## Equus caballus PRRC1 – Proline rich coiled-coil 1

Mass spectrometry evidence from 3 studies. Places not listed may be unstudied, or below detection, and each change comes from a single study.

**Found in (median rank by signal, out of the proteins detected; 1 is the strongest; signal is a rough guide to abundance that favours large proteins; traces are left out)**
myofibroblasts  rank 1400 of 3200 (1 study)
common digital extensor tendon  rank 1900 of 3800 (1 study)
superficial digital flexor tendon  rank 2100 of 4600 (1 study)
articular cartilage  rank 2000 of 3000 (1 study)
deep digital flexor tendon  rank 2300 of 3900 (1 study)